At4g08350 – Putative transcription elongation factor SPT5 homolog 1 in Arabidopsis thaliana

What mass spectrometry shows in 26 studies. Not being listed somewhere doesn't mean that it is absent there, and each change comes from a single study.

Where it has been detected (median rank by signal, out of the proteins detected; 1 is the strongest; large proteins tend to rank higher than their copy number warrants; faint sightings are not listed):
cultured cells; no. 2000 of 5100 (2 studies, 1900 to 2100)
root; no. 2700 of 7600 (3 studies, 2600 to 3000)
leaf; no. 2000 of 4300 (1 study)
leaf epidermis; no. 2100 of 3700 (1 study)
whole plant; no. 3100 of 6500 (3 studies, 2200 to 4100)
seed; no. 3600 of 7800 (1 study)
cell suspension culture; no. 3100 of 4800 (1 study)
seedling; no. 3500 of 6000 (6 studies, 900 to 3900)

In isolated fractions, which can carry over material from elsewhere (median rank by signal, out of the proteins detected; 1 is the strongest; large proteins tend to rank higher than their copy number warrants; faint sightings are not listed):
inflorescence, nuclei-enriched extract; no. 600 of 3200 (1 study)
cultured cells, clathrin-coated vesicles; no. 650 of 3400 (1 study)

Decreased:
rosette leaves of 7-week-old Arabidopsis thaliana Col-0 plants grown in short days; gnat7 knockout vs wild type: 1.7× (n=4)
seeds of Arabidopsis thaliana accession Cvi-0 vs seeds of Arabidopsis thaliana accession Col-0; Cvi-0 vs Col-0, imbibed seeds, monosomal fraction: 2.2× (n=3)
Arabidopsis thaliana plants; nitrogen starvation vs control with nitrogen, in atg5 knockout: 2.4× (n=4)
Arabidopsis thaliana plants; nitrogen starvation vs control with nitrogen, in atg8 nine-gene mutant: 1.8× (n=4)

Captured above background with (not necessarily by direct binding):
streptavidin pull-downs from 5-day-old Arabidopsis thaliana seedlings; nuclear TurboID-YFP-NLS vs wild type, both with 50 µM biotin for 3 h: 2.4× (n=3)
streptavidin pull-downs from biotin-treated 7-day-old Arabidopsis thaliana seedlings; GBPL3-TurboID-3HA pull-down vs wild-type control pull-down: quantified only in GBPL3 bait (n=2)
formaldehyde-crosslinked seedlings of Arabidopsis thaliana, snRNA pull-downs with biotinylated antisense oligonucleotides; U1 snRNA pull-down vs lacZ control oligonucleotide: quantified only in U1 snRNA (n=3)
streptavidin pull-downs from 10-day-old Arabidopsis thaliana seedlings; ACINUS-TurboID vs TurboID-YFP control: 5.2× (n=3)
streptavidin pull-downs from 10-day-old Arabidopsis thaliana seedlings; PININ-TurboID vs TurboID-YFP control: 5.4× (n=3)
streptavidin pull-downs from 10-day-old Arabidopsis thaliana seedlings; SR45-TurboID vs TurboID-YFP control: 12× (n=3)
GFP-trap pull-downs from nuclei of Arabidopsis thaliana shoot tissue; AP1 pull-down vs YFP alone: 3.3× (n=3)

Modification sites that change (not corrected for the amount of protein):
S59 phosphorylation (Q9STN3): Arabidopsis thaliana suspension cell cultures; phosphate vs phosphate-starved: 3× lower (n=4)
S59 phosphorylation (Q9STN3): Arabidopsis thaliana suspension cell cultures; phosphate vs phosphite: 3.7× lower (n=3)